## Cntnap4 Contactin associated protein family member 4, Rattus norvegicus

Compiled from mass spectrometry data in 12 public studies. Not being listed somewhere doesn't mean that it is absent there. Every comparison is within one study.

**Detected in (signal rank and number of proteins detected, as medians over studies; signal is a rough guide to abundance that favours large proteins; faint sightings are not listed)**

neurointermediate lobe of pituitary	#1900 of 7400 (2 studies, 1200 to 2600)
medial amygdala	#2400 of 4500 (1 study)
cortical neurons	#2600 of 4700 (1 study)
frontal cortex	#3300 of 6700 (1 study)
spinal cord	#3400 of 6900 (2 studies, 2700 to 4100)
hippocampus	#3800 of 6800 (4 studies, 1800 to 4800)
INS-1E cells	#5100 of 10000 (1 study)

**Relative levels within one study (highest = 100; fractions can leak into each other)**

fractions of INS-1E cells: membranes 100, nucleus 86, whole 52, cytoplasm 29

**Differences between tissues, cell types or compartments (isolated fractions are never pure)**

cytoplasm vs total lysate, in Rattus norvegicus INS-1E cells: 2.7-fold lower (n=3)
membrane fraction vs total lysate, in Rattus norvegicus INS-1E cells: 1.6-fold higher (n=3)